## SSH1 – Ssh1p in Candida albicans

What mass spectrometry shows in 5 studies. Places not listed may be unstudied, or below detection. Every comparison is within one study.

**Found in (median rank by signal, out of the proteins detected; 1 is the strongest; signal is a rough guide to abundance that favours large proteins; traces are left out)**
- cultured cells  rank 1600 of 3600 (3 studies, 540 to 1700)
- bone marrow-derived macrophages (Mus musculus with Candida albicans)  rank 3900 of 9300 (1 study)

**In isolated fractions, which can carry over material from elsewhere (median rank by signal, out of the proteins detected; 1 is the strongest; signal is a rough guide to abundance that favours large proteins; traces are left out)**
- cultured cells, mitochondria  rank 580 of 2000 (1 study)